Title: MAN2C1 (Alpha-mannosidase 2C1), Homo sapiens [Q9NTJ4] (entries 1 to 202 of 405)

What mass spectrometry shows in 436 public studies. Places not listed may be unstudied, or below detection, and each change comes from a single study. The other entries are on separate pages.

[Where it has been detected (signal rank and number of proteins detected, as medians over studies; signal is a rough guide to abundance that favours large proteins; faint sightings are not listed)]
- imBMEP-A cells	rank 35 of 3500 (1 study)
- hematopoietic stem cells	rank 78 of 3500 (1 study)
- LPS141 cells	rank 130 of 6600 (1 study)
- A549-ACE2 cells (Homo sapiens with Severe acute respiratory syndrome-related coronavirus)	rank 230 of 5700 (1 study)
- SK-MEL-2 cells	rank 440 of 6600 (1 study)
- NCI-H2030 cells	rank 440 of 6200 (1 study)
- ML-2 cells	rank 480 of 5800 (1 study)
- gastric cancer cell lines	rank 550 of 7500 (1 study)
- skin mast cells	rank 360 of 2900 (1 study)
- adipose tissue mast cells	rank 360 of 3000 (1 study)
- U251 cells	rank 590 of 5400 (1 study)
- high-grade glioma	rank 640 of 4600 (1 study)
- ME-1 cells	rank 730 of 5800 (1 study)
- sperm	rank 580 of 3300 (8 studies, middle half 420 to 680)
- olfactory bulb	rank 540 of 2700 (1 study)
- hippocampal graft (Homo sapiens with Mus musculus)	rank 950 of 7600 (1 study)
- synovial fibroblasts	rank 880 of 6000 (1 study)
- SKM-1 cells	rank 910 of 6000 (1 study)
- germinal vesicle oocytes	rank 950 of 6000 (1 study)
- WM239A cells	rank 1100 of 7200 (1 study)
- bone marrow mesenchymal stromal cells	rank 980 of 5800 (1 study)
- OCI-AML5 cells	rank 990 of 5900 (1 study)
- HEL92.1.7 cells	rank 980 of 5800 (1 study)
- LS1034 cells	rank 1200 of 7900 (1 study)
- OCI-AML2 cells	rank 1000 of 6100 (1 study)
- iPSC-derived myoblasts	rank 1000 of 5700 (1 study)
- cultured adipocytes	rank 1100 of 6000 (1 study)
- KG-1 cells	rank 1100 of 6000 (1 study)
- EOL-1 cells	rank 1100 of 5900 (1 study)
- RS4;11 cells	rank 1100 of 5800 (1 study)
- lens	rank 460 of 980 (1 study)
- Mono-Mac-6 cells	rank 1200 of 6000 (1 study)
- kidney organoids	rank 960 of 3800 (2 studies, 270 to 1700)
- 2102Ep cells	rank 910 of 3200 (1 study)
- PL-21 cells	rank 1300 of 5700 (1 study)
- OVCAR-8 cells	rank 1300 of 6000 (1 study)
- right ventricle myocardium	rank 870 of 2600 (1 study)
- HEL cells	rank 1300 of 5500 (1 study)
- hCMEC/D3 cells	rank 1300 of 5500 (2 studies, 1200 to 1400)
- interventricular septum	rank 1300 of 5400 (1 study)
- KM12L4a cells	rank 1300 of 5600 (1 study)
- choroid plexus organoids	rank 1400 of 6300 (1 study)
- KG-1a cells	rank 1400 of 6000 (1 study)
- exocrine pancreas	rank 1400 of 5800 (2 studies, 450 to 2300)
- testis	rank 1400 of 5700 (1 study)
- A375 cells	rank 1500 of 6600 (4 studies, 330 to 3000)
- NB4 cells	rank 1400 of 6000 (1 study)
- SaOS-2 cells	rank 1600 of 7000 (1 study)
- SD-1 cells	rank 1400 of 5700 (1 study)
- iPSC-derived macrophages	rank 1500 of 6100 (2 studies, 1000 to 1900)
- MM6 cells	rank 1500 of 5900 (1 study)
- SIG-M5 cells	rank 1500 of 5800 (1 study)
- blood neutrophils	rank 1200 of 4100 (5 studies, 410 to 2700)
- blastocyst	rank 1500 of 5800 (1 study)
- organotypic epidermis	rank 1600 of 6700 (1 study)
- K562 cells	rank 1600 of 6700 (8 studies, middle half 620 to 2700)
- blood platelets	rank 1200 of 3000 (2 studies, 440 to 1900)
- metastatic pancreatic ductal adenocarcinoma tumor	rank 1800 of 7000 (1 study)
- left ventricle myocardium	rank 1100 of 2700 (1 study)
- kidney cortex	rank 1700 of 6200 (1 study)
- HepaRG cells	rank 1000 of 2200 (1 study)
- MRC-5 cells	rank 1800 of 5900 (1 study)
- thrombus	rank 800 of 1200 (1 study)
- MOLM-13 cells	rank 2000 of 7600 (2 studies, 1200 to 2800)
- kidney tubulointerstitium	rank 1900 of 6800 (1 study)
- MRC-5 cells (Homo sapiens with Simian adenovirus Y25 with Severe acute respiratory syndrome coronavirus 2)	rank 1800 of 5900 (1 study)
- AGS cells	rank 1700 of 5300 (3 studies, 720 to 2000)
- colorectal tumor	rank 2400 of 10000 (1 study)
- substantia nigra	rank 1700 of 5200 (1 study)
- Kasumi-1 cells	rank 1700 of 5000 (2 studies, 1000 to 2400)
- synovial membrane	rank 2000 of 7000 (1 study)
- A-498 cells	rank 2100 of 7400 (1 study)
- HT-29 cells	rank 2400 of 9100 (3 studies, 2200 to 4200)
- hepatocytes	rank 1500 of 3800 (6 studies, 800 to 2600)
- articular chondrocytes	rank 2100 of 7200 (1 study)
- heart	rank 1600 of 4200 (3 studies, 1400 to 3100)
- melanoma	rank 2200 of 7400 (2 studies, 1800 to 2600)
- OCI-AML3 cells	rank 2000 of 6000 (1 study)
- kidney tubules	rank 1800 of 5000 (1 study)
- Ewing sarcoma cells	rank 2200 of 7300 (1 study)
- CD8+ CAR-T cells	rank 2100 of 6400 (1 study)
- heart left ventricle	rank 1900 of 5500 (3 studies, 1600 to 2600)
- SET-2 cells	rank 2000 of 5900 (1 study)
- brainstem	rank 1600 of 4000 (1 study)
- jejunal mucosa	rank 2100 of 6400 (1 study)
- UPMM2 cells	rank 1500 of 3000 (1 study)
- platelets	rank 1500 of 3300 (4 studies, 320 to 1800)
- medulloblastoma tumor	rank 2400 of 8300 (1 study)
- blood	rank 1600 of 3400 (1 study)
- A549-ACE2 cells (Homo sapiens with Severe acute respiratory syndrome coronavirus 2)	rank 2100 of 6000 (2 studies, 230 to 3900)
- SW1463 cells	rank 2500 of 8600 (1 study)
- Merkel cell carcinoma xenograft tumor (Homo sapiens with Mus musculus)	rank 2800 of 11000 (1 study)
- LP-1 cells	rank 2500 of 8100 (1 study)
- H1299 cells	rank 2100 of 5700 (2 studies, 970 to 3100)
- A549-ACE2 cells	rank 2100 of 6000 (2 studies, 250 to 4000)
- aortic endothelial cells	rank 2200 of 6100 (2 studies, 700 to 3600)
- 2-cell embryo	rank 2200 of 6100 (1 study)
- intestinal organoid monolayers (Homo sapiens with microbial community)	rank 2200 of 6300 (1 study)
- HUVEC	rank 2600 of 8900 (2 studies, 2200 to 3000)
- colon	rank 1800 of 4400 (4 studies, 430 to 2500)
- AML blasts	rank 2100 of 5800 (2 studies, 1400 to 2800)
- D283 Med cells	rank 2700 of 9600 (1 study)
- H441 cells	rank 2100 of 5300 (2 studies, 760 to 3400)
- jejunal enterocytes	rank 2200 of 6200 (1 study)
- NB1 cells	rank 2600 of 8300 (2 studies, 2500 to 2700)
- PLB-985 cells	rank 2200 of 5900 (1 study)
- liver metastasis	rank 2400 of 7000 (1 study)
- subcutaneous adipose tissue	rank 1800 of 3900 (1 study)
- MEG-01 cells	rank 2500 of 7300 (2 studies, 2100 to 2900)
- U-87 MG cells	rank 2500 of 7400 (1 study)
- Caco-2 cells (Homo sapiens with Severe acute respiratory syndrome coronavirus 2)	rank 2500 of 7400 (1 study)
- Caco-2 cells	rank 2300 of 6300 (2 studies, 2000 to 2700)
- OPM-2 cells	rank 2700 of 8100 (1 study)
- pancreatic islets	rank 2000 of 4700 (3 studies, 680 to 2100)
- midbrain organoids	rank 2300 of 6300 (1 study)
- CD34+ bone marrow cells	rank 1900 of 4100 (1 study)
- A549 cells	rank 2500 of 6900 (17 studies, middle half 1900 to 2900)
- MV4-11 cells	rank 2600 of 7400 (3 studies, 1100 to 3700)
- white matter	rank 2200 of 5200 (2 studies, 1900 to 2500)
- medulla oblongata	rank 1600 of 2900 (1 study)
- skeletal muscle	rank 1900 of 3700 (6 studies, 1200 to 3400)
- mature monocyte-derived dendritic cells (Homo sapiens with human herpesvirus 2)	rank 1900 of 3800 (1 study)
- CA1 region of hippocampus	rank 2200 of 5300 (1 study)
- iPSC-derived neurons	rank 2800 of 8100 (3 studies, 1700 to 4100)
- RD cells	rank 2700 of 7700 (2 studies, 2300 to 3200)
- U2OS cells	rank 2500 of 6400 (7 studies, 1700 to 3600)
- pancreas	rank 2100 of 4400 (4 studies, 1600 to 2600)
- adrenal gland	rank 2500 of 6300 (3 studies, 2200 to 2700)
- pancreatic neuroendocrine neoplasm	rank 2600 of 7000 (1 study)
- A549 cells (Homo sapiens with Influenza A virus)	rank 2900 of 8600 (3 studies, 2700 to 4400)
- brain	rank 2200 of 5100 (3 studies, 2200 to 2800)
- skin fibroblasts	rank 2400 of 5700 (3 studies, 1700 to 3100)
- brain endothelial cells	rank 2900 of 8500 (1 study)
- naive T cells	rank 2300 of 5400 (1 study)
- liver endothelial cells	rank 2900 of 8400 (1 study)
- HaCaT cells	rank 3000 of 9000 (2 studies, 2600 to 3500)
- BT-474 cells	rank 2500 of 6100 (3 studies, 100 to 2800)
- perirhinal cortex	rank 2300 of 4900 (1 study)
- pheochromocytoma cells	rank 1900 of 3600 (1 study)
- kidney	rank 2100 of 4200 (4 studies, 1200 to 3000)
- GAMG cells	rank 2700 of 7000 (2 studies, 1700 to 3700)
- liver	rank 2300 of 4900 (15 studies, middle half 2000 to 2900)
- iPSC-derived neuronal cells	rank 2900 of 7600 (1 study)
- A549 cells (Homo sapiens with Simian adenovirus Y25 with Severe acute respiratory syndrome coronavirus 2)	rank 2600 of 6400 (1 study)
- jejunal enteroids	rank 2700 of 6700 (1 study)
- induced pluripotent stem cells	rank 2900 of 8000 (5 studies, 2400 to 6600)
- paraganglioma	rank 1900 of 3500 (1 study)
- umbilical vein endothelial cells	rank 2500 of 5900 (2 studies, 1800 to 3200)
- cortical organoids	rank 2300 of 4900 (2 studies, 2200 to 2400)
- cartilage chondrocytes	rank 1800 of 3100 (1 study)
- TEX cells	rank 2700 of 6800 (1 study)
- memory T cells	rank 2500 of 5500 (1 study)
- PSN1 cells	rank 3200 of 8900 (1 study)
- peripheral blood leukemia cells	rank 2500 of 5600 (3 studies, 2000 to 3200)
- cervical squamous cell carcinoma cells	rank 2700 of 6300 (1 study)
- anterior lens capsule	rank 2500 of 5500 (1 study)
- cerebral cortex	rank 2600 of 6100 (2 studies, 2500 to 2800)
- medulloblastoma	rank 3000 of 7700 (2 studies, 2400 to 3500)
- entorhinal cortex	rank 2400 of 4800 (1 study)
- lung	rank 3200 of 8800 (3 studies, 470 to 3600)
- myocardium	rank 1800 of 2800 (1 study)
- primary hepatocytes	rank 2500 of 5400 (2 studies, 2400 to 2600)
- left atrium	rank 2500 of 5300 (1 study)
- TT cells	rank 3100 of 8100 (1 study)
- A549 cells (Homo sapiens with Influenza B virus)	rank 2500 of 5300 (1 study)
- SUM159PT cells	rank 2600 of 5600 (2 studies, 1500 to 3600)
- left ventricle	rank 2500 of 5000 (5 studies, 1400 to 3000)
- BJ-5ta cells	rank 2800 of 6400 (1 study)
- cardiac endothelial cells	rank 3200 of 8400 (1 study)
- skin	rank 2400 of 4700 (3 studies, 2100 to 2700)
- skin organoid epidermis	rank 3000 of 7100 (1 study)
- pancreatic tumor	rank 3200 of 8200 (2 studies, 2600 to 3800)
- blood outgrowth endothelial cells	rank 3200 of 8300 (1 study)
- endothelial colony forming cells	rank 3200 of 8300 (1 study)
- HMy2.C1R cells	rank 3100 of 7700 (1 study)
- LNCaP cells	rank 2900 of 6500 (4 studies, 1800 to 4400)
- soleus muscle	rank 2100 of 3600 (1 study)
- iPS cells	rank 3000 of 7100 (2 studies, 2700 to 3300)
- thoracic aorta	rank 2900 of 6800 (1 study)
- LGG275 astrocytoma cells	rank 2600 of 5300 (1 study)
- thyroid gland	rank 2300 of 4100 (2 studies, 2200 to 2500)
- glioblastoma cells	rank 3100 of 7200 (3 studies, 2300 to 4500)
- embryonic stem cells	rank 3300 of 8400 (2 studies, 690 to 5900)
- lung endothelial cells	rank 3300 of 8500 (1 study)
- COR-L24 cells	rank 3300 of 8500 (1 study)
- premotor cortex	rank 2200 of 3700 (1 study)
- Calu-3 cells (Homo sapiens with Severe acute respiratory syndrome coronavirus 2)	rank 3100 of 7400 (3 studies, 2500 to 5200)
- skull bone marrow	rank 2400 of 4300 (1 study)
- differentiated neural progenitor cells	rank 2800 of 5900 (1 study)
- monocyte-derived mature dendritic cells (Homo sapiens with Human alphaherpesvirus 2)	rank 2300 of 3900 (1 study)
- kidney endothelial cells	rank 3400 of 8500 (1 study)
- frontal cortex	rank 2400 of 4100 (3 studies, 1800 to 2600)
- Jurkat cells	rank 3300 of 8000 (4 studies, 1200 to 4200)
- hippocampus	rank 2600 of 5000 (2 studies, 2100 to 3200)
- HL-60 cells	rank 2800 of 5600 (2 studies, 2500 to 3000)
- U-937 cells	rank 2900 of 5800 (3 studies, 1600 to 3600)
- pleura	rank 2800 of 5500 (1 study)
- SH-SY5Y cells	rank 3600 of 9400 (5 studies, 450 to 5800)
- right atrium	rank 2700 of 5200 (2 studies, 2500 to 2900)
- mature monocyte-derived dendritic cells	rank 2300 of 3800 (1 study)
- stem cell-derived cardiomyocyte aggregates	rank 2400 of 4000 (1 study)
- HepG2 cells	rank 3400 of 8000 (8 studies, middle half 3100 to 4900)